**Sus scrofa NCKIPSD (NCK interacting protein with SH3 domain)**

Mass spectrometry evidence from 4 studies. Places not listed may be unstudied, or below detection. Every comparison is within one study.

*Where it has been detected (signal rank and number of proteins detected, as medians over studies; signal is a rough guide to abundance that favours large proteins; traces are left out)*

cerebral cortex [rank 1400 of 4600 (1 study)]
caudate nucleus [rank 2100 of 5100 (1 study)]
pancreatic ductal organoids [rank 3300 of 8300 (1 study)]
pituitary gland [rank 3000 of 6400 (1 study)]
anterior pituitary cells [rank 3900 of 6400 (1 study)]